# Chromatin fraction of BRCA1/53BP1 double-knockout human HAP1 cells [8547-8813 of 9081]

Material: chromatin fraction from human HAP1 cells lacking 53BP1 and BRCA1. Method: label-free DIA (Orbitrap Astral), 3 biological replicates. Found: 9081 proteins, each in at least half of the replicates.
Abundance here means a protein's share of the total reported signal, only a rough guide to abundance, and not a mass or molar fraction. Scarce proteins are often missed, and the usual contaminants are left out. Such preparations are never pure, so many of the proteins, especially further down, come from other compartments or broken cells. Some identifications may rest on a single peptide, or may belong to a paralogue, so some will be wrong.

8547. ADRA2B (Alpha-2B adrenergic receptor) [P18089]: 0.37 ppm
8548. KLHL36 (Kelch-like protein 36) [Q8N4N3]: 0.36 ppm
8549. CYP27C1 (Cytochrome P450 27C1) [Q4G0S4]: 0.36 ppm
8550. BFAR (Bifunctional apoptosis regulator) [Q9NZS9]: 0.36 ppm
8551. CCSAP (Centriole, cilia and spindle-associated protein) [Q6IQ19]: 0.36 ppm
8552. KLHL8 (Kelch-like protein 8) [Q9P2G9]: 0.36 ppm
8553. ZNF670 (Zinc finger protein 670) [Q9BS34]: 0.36 ppm
8554. COX10 (Protoheme IX farnesyltransferase, mitochondrial) [Q12887]: 0.36 ppm
8555. THBS2 (Thrombospondin-2) [P35442]: 0.36 ppm
8556. FAHD2B (Oxaloacetate tautomerase FAHD2B, mitochondrial) [Q6P2I3]: 0.36 ppm
8557. ZNF273/ZNF430/ZNF92 (Zinc finger protein 273) [Q14593]: 0.36 ppm
8558. DLC1 (Rho GTPase-activating protein 7) [Q96QB1]: 0.36 ppm
8559. DNAL1 (Dynein axonemal light chain 1) [Q4LDG9]: 0.36 ppm
8560. ANKDD1A (Ankyrin repeat and death domain-containing protein 1A) [Q495B1]: 0.36 ppm
8561. FBXL3 (F-box/LRR-repeat protein 3) [Q9UKT7]: 0.35 ppm
8562. FANCF (Fanconi anemia group F protein) [Q9NPI8]: 0.35 ppm
8563. TMEM102 (Transmembrane protein 102) [Q8N9M5]: 0.35 ppm
8564. IL13RA1 (Interleukin-13 receptor subunit alpha-1) [P78552]: 0.35 ppm
8565. FUT1 (Galactoside alpha-(1,2)-fucosyltransferase 1) [P19526]: 0.35 ppm
8566. ATXN7L1 (Ataxin-7-like protein 1) [Q9ULK2]: 0.35 ppm
8567. GPR155 (Lysosomal cholesterol signaling protein) [Q7Z3F1]: 0.35 ppm
8568. LGALS7 (Galectin-7) [P47929]: 0.34 ppm
8569. ZNF710 (Zinc finger protein 710) [Q8N1W2]: 0.34 ppm
8570. EGFL7 (Epidermal growth factor-like protein 7) [Q9UHF1]: 0.34 ppm
8571. ZMAT4 (Zinc finger matrin-type protein 4) [Q9H898]: 0.34 ppm
8572. CBFA2T2/RUNX1T1/CBFA2T3 (Protein CBFA2T2) [O43439]: 0.34 ppm
8573. VASH2 (Tubulinyl-Tyr carboxypeptidase 2) [Q86V25]: 0.34 ppm
8574. ZFP62 (Zinc finger protein 62 homolog) [Q8NB50]: 0.34 ppm
8575. IL1RAPL1 (Interleukin-1 receptor accessory protein-like 1) [Q9NZN1]: 0.34 ppm
8576. CES2 (Cocaine esterase) [O00748]: 0.34 ppm
8577. ADCK5 (Uncharacterized aarF domain-containing protein kinase 5) [Q3MIX3]: 0.34 ppm
8578. HHEX (Hematopoietically-expressed homeobox protein HHEX) [Q03014]: 0.34 ppm
8579. ABITRAM (Protein Abitram) [Q9NX38]: 0.33 ppm
8580. SLC2A3/SLC2A14 (Solute carrier family 2, facilitated glucose transporter member 3) [P11169]: 0.33 ppm
8581. MYO3B (Myosin-IIIb) [Q8WXR4]: 0.33 ppm
8582. JMJD7 (Bifunctional peptidase and (3S)-lysyl hydroxylase JMJD7) [P0C870]: 0.33 ppm
8583. NFIA (Nuclear factor 1 A-type) [Q12857]: 0.33 ppm
8584. HNF4G (Hepatocyte nuclear factor 4-gamma) [Q14541]: 0.33 ppm
8585. COL26A1 (Collagen alpha-1(XXVI) chain) [Q96A83]: 0.33 ppm
8586. PAQR3 (Progestin and adipoQ receptor family member 3) [Q6TCH7]: 0.33 ppm
8587. ZNF205 (Transcriptional repressor RHIT) [O95201]: 0.33 ppm
8588. FZD3 (Frizzled-3) [Q9NPG1]: 0.33 ppm
8589. MID2 (Probable E3 ubiquitin-protein ligase MID2) [Q9UJV3]: 0.33 ppm
8590. HTRA1 (Serine protease HTRA1) [Q92743]: 0.33 ppm
8591. ALDH1A3 (Retinaldehyde dehydrogenase 3) [P47895]: 0.33 ppm
8592. AKAP7 (A-kinase anchor protein 7 isoform gamma) [Q9P0M2]: 0.32 ppm
8593. MXI1 (Max-interacting protein 1) [P50539]: 0.32 ppm
8594. SCMH1 (Polycomb protein SCMH1) [Q96GD3]: 0.32 ppm
8595. STARD5 (StAR-related lipid transfer protein 5) [Q9NSY2]: 0.32 ppm
8596. ZNF146 (Zinc finger protein OZF) [Q15072]: 0.32 ppm
8597. SLC35B3 (Adenosine 3'-phospho 5'-phosphosulfate transporter 2) [Q9H1N7]: 0.32 ppm
8598. NEDD9 (Enhancer of filamentation 1) [Q14511]: 0.32 ppm
8599. SIAH1 (E3 ubiquitin-protein ligase SIAH1) [Q8IUQ4]: 0.32 ppm
8600. SEMA4D (Semaphorin-4D) [Q92854]: 0.32 ppm
8601. SERPINB8 (Serpin B8) [P50452]: 0.32 ppm
8602. MAGI2 (Membrane-associated guanylate kinase, WW and PDZ domain-containing protein 2) [Q86UL8]: 0.32 ppm
8603. CERK (Ceramide kinase) [Q8TCT0]: 0.32 ppm
8604. DCLRE1A (DNA cross-link repair 1A protein) [Q6PJP8]: 0.32 ppm
8605. FUT10 (GDP-fucose protein O-fucosyltransferase 3) [Q6P4F1]: 0.32 ppm
8606. CYP1B1 (Cytochrome P450 1B1) [Q16678]: 0.32 ppm
8607. DENND5A/DENND5B (DENN domain-containing protein 5A) [Q6IQ26]: 0.31 ppm
8608. TBC1D8 (TBC1 domain family member 8) [O95759]: 0.31 ppm
8609. ZBTB12 (Zinc finger and BTB domain-containing protein 12) [Q9Y330]: 0.31 ppm
8610. IRX5/IRX3/IRX6/… (Iroquois-class homeodomain protein IRX-5) [P78411]: 0.31 ppm
8611. SLC35G2 (Solute carrier family 35 member G2) [Q8TBE7]: 0.31 ppm
8612. OSMR (Oncostatin-M-specific receptor subunit beta) [Q99650]: 0.31 ppm
8613. ZCCHC14 (Zinc finger CCHC domain-containing protein 14) [Q8WYQ9]: 0.31 ppm
8614. KLHL20 (Kelch-like protein 20) [Q9Y2M5]: 0.31 ppm
8615. TIMM10 (Mitochondrial import inner membrane translocase subunit Tim10) [P62072]: 0.31 ppm
8616. CEBPD (CCAAT/enhancer-binding protein delta) [P49716]: 0.31 ppm
8617. MED12L (Mediator of RNA polymerase II transcription subunit 12-like protein) [Q86YW9]: 0.31 ppm
8618. USP54 (Ubiquitin carboxyl-terminal hydrolase 54) [Q70EL1]: 0.3 ppm
8619. B4GALT2 (Beta-1,4-galactosyltransferase 2) [O60909]: 0.3 ppm
8620. PLEKHJ1 (Pleckstrin homology domain-containing family J member 1) [Q9NW61]: 0.3 ppm
8621. TBC1D14/TBC1D12 (TBC1 domain family member 14) [Q9P2M4]: 0.3 ppm
8622. ALX1 (ALX homeobox protein 1) [Q15699]: 0.3 ppm
8623. CCDC71 (Coiled-coil domain-containing protein 71) [Q8IV32]: 0.3 ppm
8624. INAFM2 (Putative transmembrane protein INAFM2) [P0DMQ5]: 0.3 ppm
8625. ZNF141/ZNF718/ZNF519 (Zinc finger protein 141) [Q15928]: 0.3 ppm
8626. MMP16 (Matrix metalloproteinase-16) [P51512]: 0.3 ppm
8627. DOC2A (Double C2-like domain-containing protein alpha) [Q14183]: 0.3 ppm
8628. FANCM (Fanconi anemia group M protein) [Q8IYD8]: 0.3 ppm
8629. NFATC4 (Nuclear factor of activated T-cells, cytoplasmic 4) [Q14934]: 0.3 ppm
8630. GLYCTK (Glycerate kinase) [Q8IVS8]: 0.3 ppm
8631. TMEM59L (Transmembrane protein 59-like) [Q9UK28]: 0.3 ppm
8632. USP12 (Ubiquitin carboxyl-terminal hydrolase 12) [O75317]: 0.29 ppm
8633. CLMN (Calmin) [Q96JQ2]: 0.29 ppm
8634. CPQ (Carboxypeptidase Q) [Q9Y646]: 0.29 ppm
8635. ZDHHC18 (Palmitoyltransferase ZDHHC18) [Q9NUE0]: 0.29 ppm
8636. RNF8 (E3 ubiquitin-protein ligase RNF8) [O76064]: 0.29 ppm
8637. KMT5B (Histone-lysine N-methyltransferase KMT5B) [Q4FZB7]: 0.29 ppm
8638. METTL4 (N(6)-adenine-specific methyltransferase METTL4) [Q8N3J2]: 0.29 ppm
8639. INTU (Protein inturned) [Q9ULD6]: 0.29 ppm
8640. C4orf33 (UPF0462 protein C4orf33) [Q8N1A6]: 0.29 ppm
8641. NLK (Serine/threonine-protein kinase NLK) [Q9UBE8]: 0.29 ppm
8642. THAP3 (THAP domain-containing protein 3) [Q8WTV1]: 0.29 ppm
8643. SFRP1 (Secreted frizzled-related protein 1) [Q8N474]: 0.28 ppm
8644. LIN52 (Protein lin-52 homolog) [Q52LA3]: 0.28 ppm
8645. TESK2 (Dual specificity testis-specific protein kinase 2) [Q96S53]: 0.28 ppm
8646. SWI5 (DNA repair protein SWI5 homolog) [Q1ZZU3]: 0.28 ppm
8647. KRCC1 (Lysine-rich coiled-coil protein 1) [Q9NPI7]: 0.28 ppm
8648. KCTD2 (BTB/POZ domain-containing protein KCTD2) [Q14681]: 0.28 ppm
8649. BEND4 (BEN domain-containing protein 4) [Q6ZU67]: 0.28 ppm
8650. THBS1 (Thrombospondin-1) [P07996]: 0.28 ppm
8651. ZSWIM3 (Zinc finger SWIM domain-containing protein 3) [Q96MP5]: 0.28 ppm
8652. CASTOR1 (Cytosolic arginine sensor for mTORC1 subunit 1) [Q8WTX7]: 0.28 ppm
8653. ANKRD10 (Ankyrin repeat domain-containing protein 10) [Q9NXR5]: 0.28 ppm
8654. DNAJC18 (DnaJ homolog subfamily C member 18) [Q9H819]: 0.28 ppm
8655. BNC1 (Zinc finger protein basonuclin-1) [Q01954]: 0.28 ppm
8656. NFATC2 (Nuclear factor of activated T-cells, cytoplasmic 2) [Q13469]: 0.28 ppm
8657. SOS2 (Son of sevenless homolog 2) [Q07890]: 0.28 ppm
8658. ZFP36L1 (mRNA decay activator protein ZFP36L1) [Q07352]: 0.27 ppm
8659. RASSF5 (Ras association domain-containing protein 5) [Q8WWW0]: 0.27 ppm
8660. ZBTB25 (Zinc finger and BTB domain-containing protein 25) [P24278]: 0.27 ppm
8661. NIPSNAP3B (Protein NipSnap homolog 3B) [Q9BS92]: 0.27 ppm
8662. NFKBIE (NF-kappa-B inhibitor epsilon) [O00221]: 0.27 ppm
8663. BRF2 (Transcription factor IIIB 50 kDa subunit) [Q9HAW0]: 0.27 ppm
8664. SETDB2 (Histone-lysine N-methyltransferase SETDB2) [Q96T68]: 0.27 ppm
8665. ZNF302 (Zinc finger protein 302) [Q9NR11]: 0.27 ppm
8666. CREBZF (CREB/ATF bZIP transcription factor) [Q9NS37]: 0.27 ppm
8667. DALRD3 (DALR anticodon-binding domain-containing protein 3) [Q5D0E6]: 0.26 ppm
8668. GRID1 (Glutamate receptor ionotropic, delta-1) [Q9ULK0]: 0.26 ppm
8669. KLHL5 (Kelch-like protein 5) [Q96PQ7]: 0.26 ppm
8670. ADGRE2 (Adhesion G protein-coupled receptor E2) [Q9UHX3]: 0.26 ppm
8671. ERCC6L2 (DNA excision repair protein ERCC-6-like 2) [Q5T890]: 0.26 ppm
8672. RBM18 (Probable RNA-binding protein 18) [Q96H35]: 0.26 ppm
8673. ZG16B (Pancreatic adenocarcinoma up-regulated factor) [Q96DA0]: 0.25 ppm
8674. SLC2A13 (Proton myo-inositol cotransporter) [Q96QE2]: 0.25 ppm
8675. ANKH (Mineralization regulator ANKH) [Q9HCJ1]: 0.25 ppm
8676. AHR (Aryl hydrocarbon receptor) [P35869]: 0.25 ppm
8677. SLFN5 (Schlafen family member 5) [Q08AF3]: 0.25 ppm
8678. CCNJ (Cyclin-J) [Q5T5M9]: 0.24 ppm
8679. JMJD8 (JmjC domain-containing protein 8) [Q96S16]: 0.24 ppm
8680. TTC9 (Tetratricopeptide repeat protein 9A) [Q92623]: 0.24 ppm
8681. ZNF652 (Zinc finger protein 652) [Q9Y2D9]: 0.24 ppm
8682. CEP89 (Centrosomal protein of 89 kDa) [Q96ST8]: 0.24 ppm
8683. RGS17 (Regulator of G-protein signaling 17) [Q9UGC6]: 0.24 ppm
8684. FCHSD1 (F-BAR and double SH3 domains protein 1) [Q86WN1]: 0.24 ppm
8685. GRK3 (G protein-coupled receptor kinase 3) [P35626]: 0.23 ppm
8686. NOVA2 (RNA-binding protein Nova-2) [Q9UNW9]: 0.23 ppm
8687. TPGS2 (Tubulin polyglutamylase complex subunit 2) [Q68CL5]: 0.23 ppm
8688. RNF11 (RING finger protein 11) [Q9Y3C5]: 0.23 ppm
8689. TANK (TRAF family member-associated NF-kappa-B activator) [Q92844]: 0.23 ppm
8690. PYROXD2 (Pyridine nucleotide-disulfide oxidoreductase domain-containing protein 2) [Q8N2H3]: 0.23 ppm
8691. TTC39B (Tetratricopeptide repeat protein 39B) [Q5VTQ0]: 0.23 ppm
8692. PITX1/PITX2 (Pituitary homeobox 1) [P78337]: 0.23 ppm
8693. C19orf25 (UPF0449 protein C19orf25) [Q9UFG5]: 0.23 ppm
8694. SLC10A7 (Sodium/bile acid cotransporter 7) [Q0GE19]: 0.23 ppm
8695. STN1 (CST complex subunit STN1) [Q9H668]: 0.23 ppm
8696. CLSTN3 (Calsyntenin-3) [Q9BQT9]: 0.23 ppm
8697. ANGPTL2 (Angiopoietin-related protein 2) [Q9UKU9]: 0.22 ppm
8698. CRIP2 (Cysteine-rich protein 2) [P52943]: 0.22 ppm
8699. DNAJB9 (DnaJ homolog subfamily B member 9) [Q9UBS3]: 0.22 ppm
8700. UTP14C (U3 small nucleolar RNA-associated protein 14 homolog C) [Q5TAP6]: 0.22 ppm
8701. CCDC138 (Coiled-coil domain-containing protein 138) [Q96M89]: 0.22 ppm
8702. GANC (Neutral alpha-glucosidase C) [Q8TET4]: 0.22 ppm
8703. TGDS (dTDP-D-glucose 4,6-dehydratase) [O95455]: 0.22 ppm
8704. ZNF436 (Zinc finger protein 436) [Q9C0F3]: 0.22 ppm
8705. ZNF460 (Zinc finger protein 460) [Q14592]: 0.22 ppm
8706. CRY1 (Cryptochrome-1) [Q16526]: 0.22 ppm
8707. LPAR3 (Lysophosphatidic acid receptor 3) [Q9UBY5]: 0.22 ppm
8708. SLC11A2 (Natural resistance-associated macrophage protein 2) [P49281]: 0.22 ppm
8709. ZNF114 (Zinc finger protein 114) [Q8NC26]: 0.22 ppm
8710. TCAIM (T-cell activation inhibitor, mitochondrial) [Q8N3R3]: 0.22 ppm
8711. NALF2 (NALCN channel auxiliary factor 2) [O75949]: 0.21 ppm
8712. PLPPR3 (Phospholipid phosphatase-related protein type 3) [Q6T4P5]: 0.21 ppm
8713. PPP1R3F (Protein phosphatase 1 regulatory subunit 3F) [Q6ZSY5]: 0.21 ppm
8714. ZNF391 (Zinc finger protein 391) [Q9UJN7]: 0.21 ppm
8715. BCDIN3D (RNA 5'-monophosphate methyltransferase) [Q7Z5W3]: 0.21 ppm
8716. ZUP1 (Zinc finger-containing ubiquitin peptidase 1) [Q96AP4]: 0.21 ppm
8717. ZFP30/ZFP14 (Zinc finger protein 30 homolog) [Q9Y2G7]: 0.21 ppm
8718. CCHCR1 (Coiled-coil alpha-helical rod protein 1) [Q8TD31]: 0.21 ppm
8719. ZNF182/ZNF614/ZNF33A/… (Zinc finger protein 182) [P17025]: 0.21 ppm
8720. FOXD2 (Forkhead box protein D2) [O60548]: 0.21 ppm
8721. ARHGAP44 (Rho GTPase-activating protein 44) [Q17R89]: 0.21 ppm
8722. BACH1 (Transcription regulator protein BACH1) [O14867]: 0.21 ppm
8723. DLX3 (Homeobox protein DLX-3) [O60479]: 0.21 ppm
8724. NMI (N-myc-interactor) [Q13287]: 0.21 ppm
8725. FAT4 (Protocadherin Fat 4) [Q6V0I7]: 0.21 ppm
8726. MPND (MPN domain-containing protein) [Q8N594]: 0.2 ppm
8727. PIGP (Phosphatidylinositol N-acetylglucosaminyltransferase subunit P) [P57054]: 0.2 ppm
8728. GINM1 (Glycoprotein integral membrane protein 1) [Q9NU53]: 0.2 ppm
8729. LRP11 (Low-density lipoprotein receptor-related protein 11) [Q86VZ4]: 0.2 ppm
8730. ZMAT3 (Zinc finger matrin-type protein 3) [Q9HA38]: 0.2 ppm
8731. TEDC2 (Tubulin epsilon and delta complex protein 2) [Q7L2K0]: 0.2 ppm
8732. SLC30A4 (Probable proton-coupled zinc antiporter SLC30A4) [O14863]: 0.2 ppm
8733. C14orf93 (Uncharacterized protein C14orf93) [Q9H972]: 0.2 ppm
8734. FZD1 (Frizzled-1) [Q9UP38]: 0.2 ppm
8735. BORA (Protein aurora borealis) [Q6PGQ7]: 0.2 ppm
8736. ZDHHC15 (Palmitoyltransferase ZDHHC15) [Q96MV8]: 0.2 ppm
8737. C3 (Complement C3) [P01024]: 0.2 ppm
8738. TMEM163 (Transmembrane protein 163) [Q8TC26]: 0.2 ppm
8739. CREB3L2 (Cyclic AMP-responsive element-binding protein 3-like protein 2) [Q70SY1]: 0.2 ppm
8740. APH1B (Gamma-secretase subunit APH-1B) [Q8WW43]: 0.2 ppm
8741. ST7L (Suppressor of tumorigenicity 7 protein-like) [Q8TDW4]: 0.2 ppm
8742. CRAMP1 (Protein cramped-like) [Q96RY5]: 0.2 ppm
8743. MAPK6 (Mitogen-activated protein kinase 6) [Q16659]: 0.19 ppm
8744. MGAT4A (Alpha-1,3-mannosyl-glycoprotein 4-beta-N-acetylglucosaminyltransferase A) [Q9UM21]: 0.19 ppm
8745. RUSC1 (AP-4 complex accessory subunit RUSC1) [Q9BVN2]: 0.19 ppm
8746. IFT43 (Intraflagellar transport protein 43 homolog) [Q96FT9]: 0.19 ppm
8747. DDN (Dendrin) [O94850]: 0.19 ppm
8748. PHACTR2 (Phosphatase and actin regulator 2) [O75167]: 0.19 ppm
8749. ASB8 (Ankyrin repeat and SOCS box protein 8) [Q9H765]: 0.19 ppm
8750. IER3IP1 (Immediate early response 3-interacting protein 1) [Q9Y5U9]: 0.19 ppm
8751. KLHL26 (Kelch-like protein 26) [Q53HC5]: 0.19 ppm
8752. PRAG1 (Inactive tyrosine-protein kinase PRAG1) [Q86YV5]: 0.19 ppm
8753. JOSD1 (Josephin-1) [Q15040]: 0.19 ppm
8754. MSANTD4 (Myb/SANT-like DNA-binding domain-containing protein 4) [Q8NCY6]: 0.19 ppm
8755. NFE2L3 (Nuclear factor erythroid 2-related factor 3) [Q9Y4A8]: 0.18 ppm
8756. STS (Steryl-sulfatase) [P08842]: 0.18 ppm
8757. CEP164 (Centrosomal protein of 164 kDa) [Q9UPV0]: 0.18 ppm
8758. STING1 (Stimulator of interferon genes protein) [Q86WV6]: 0.18 ppm
8759. USPL1 (SUMO-specific isopeptidase USPL1) [Q5W0Q7]: 0.18 ppm
8760. SLC10A4 (Sodium/bile acid cotransporter 4) [Q96EP9]: 0.18 ppm
8761. KCTD7 (BTB/POZ domain-containing protein KCTD7) [Q96MP8]: 0.18 ppm
8762. SPHK1 (Sphingosine kinase 1) [Q9NYA1]: 0.18 ppm
8763. RBAK (RB-associated KRAB zinc finger protein) [Q9NYW8]: 0.18 ppm
8764. MNS1 (Meiosis-specific nuclear structural protein 1) [Q8NEH6]: 0.18 ppm
8765. LMOD1 (Leiomodin-1) [P29536]: 0.18 ppm
8766. TBX2 (T-box transcription factor TBX2) [Q13207]: 0.17 ppm
8767. BRME1 (Break repair meiotic recombinase recruitment factor 1) [Q0VDD7]: 0.17 ppm
8768. ETV3 (ETS translocation variant 3) [P41162]: 0.17 ppm
8769. TULP4 (Tubby-related protein 4) [Q9NRJ4]: 0.17 ppm
8770. GRAMD2B (GRAM domain-containing protein 2B) [Q96HH9]: 0.17 ppm
8771. FAM89B (Leucine repeat adapter protein 25) [Q8N5H3]: 0.17 ppm
8772. HROB (Homologous recombination OB-fold protein) [Q8N3J3]: 0.17 ppm
8773. GALNT18 (Polypeptide N-acetylgalactosaminyltransferase 18) [Q6P9A2]: 0.17 ppm
8774. PRKCQ (Protein kinase C theta type) [Q04759]: 0.17 ppm
8775. GRTP1 (Growth hormone-regulated TBC protein 1) [Q5TC63]: 0.17 ppm
8776. APOBEC3B (DNA dC->dU-editing enzyme APOBEC-3B) [Q9UH17]: 0.17 ppm
8777. TAF1A (TATA box-binding protein-associated factor RNA polymerase I subunit A) [Q15573]: 0.17 ppm
8778. TNFRSF21 (Tumor necrosis factor receptor superfamily member 21) [O75509]: 0.17 ppm
8779. MED28 (Mediator of RNA polymerase II transcription subunit 28) [Q9H204]: 0.16 ppm
8780. SLC2A6 (Solute carrier family 2, facilitated glucose transporter member 6) [Q9UGQ3]: 0.16 ppm
8781. ERCC8 (DNA excision repair protein ERCC-8) [Q13216]: 0.16 ppm
8782. SLC38A3 (Sodium-coupled neutral amino acid transporter 3) [Q99624]: 0.16 ppm
8783. DSC2 (Desmocollin-2) [Q02487]: 0.16 ppm
8784. CBY1 (Protein chibby homolog 1) [Q9Y3M2]: 0.16 ppm
8785. RASSF4 (Ras association domain-containing protein 4) [Q9H2L5]: 0.16 ppm
8786. HIVEP1 (Zinc finger protein 40) [P15822]: 0.16 ppm
8787. GLRB (Glycine receptor subunit beta) [P48167]: 0.16 ppm
8788. MAL2 (Protein MAL2) [Q969L2]: 0.16 ppm
8789. MTURN (Maturin) [Q8N3F0]: 0.16 ppm
8790. LAMA4 (Laminin subunit alpha-4) [Q16363]: 0.16 ppm
8791. COL19A1 (Collagen alpha-1(XIX) chain) [Q14993]: 0.16 ppm
8792. UMAD1 (UBAP1-MVB12-associated (UMA)-domain containing protein 1) [C9J7I0]: 0.15 ppm
8793. ERFE (Erythroferrone) [Q4G0M1]: 0.15 ppm
8794. FXYD5 (FXYD domain-containing ion transport regulator 5) [Q96DB9]: 0.15 ppm
8795. TFDP2 (Transcription factor Dp-2) [Q14188]: 0.15 ppm
8796. LMF1 (Lipase maturation factor 1) [Q96S06]: 0.15 ppm
8797. FLRT2 (Leucine-rich repeat transmembrane protein FLRT2) [O43155]: 0.15 ppm
8798. C16orf86 (Uncharacterized protein C16orf86) [Q6ZW13]: 0.15 ppm
8799. BBS9 (Protein PTHB1) [Q3SYG4]: 0.15 ppm
8800. MARCHF7 (E3 ubiquitin-protein ligase MARCHF7) [Q9H992]: 0.15 ppm
8801. SIRT7 (NAD-dependent protein deacetylase sirtuin-7) [Q9NRC8]: 0.15 ppm
8802. TRHDE (Thyrotropin-releasing hormone-degrading ectoenzyme) [Q9UKU6]: 0.15 ppm
8803. CYB561A3 (Lysosomal membrane ascorbate-dependent ferrireductase CYB561A3) [Q8NBI2]: 0.15 ppm
8804. ENTREP3 (Protein ENTREP3) [P81408]: 0.15 ppm
8805. ZNF703 (Zinc finger protein 703) [Q9H7S9]: 0.15 ppm
8806. BSCL2 (Seipin) [Q96G97]: 0.15 ppm
8807. MEF2A (Myocyte-specific enhancer factor 2A) [Q02078]: 0.15 ppm
8808. KCNK1 (Potassium channel subfamily K member 1) [O00180]: 0.15 ppm
8809. LRIG1 (Leucine-rich repeats and immunoglobulin-like domains protein 1) [Q96JA1]: 0.15 ppm
8810. ATXN7L3 (Ataxin-7-like protein 3) [Q14CW9]: 0.15 ppm
8811. RGPD8 (RANBP2-like and GRIP domain-containing protein 8) [O14715]: 0.15 ppm
8812. MTERF2 (Transcription termination factor 2, mitochondrial) [Q49AM1]: 0.15 ppm
8813. CCN1 (CCN family member 1) [O00622]: 0.14 ppm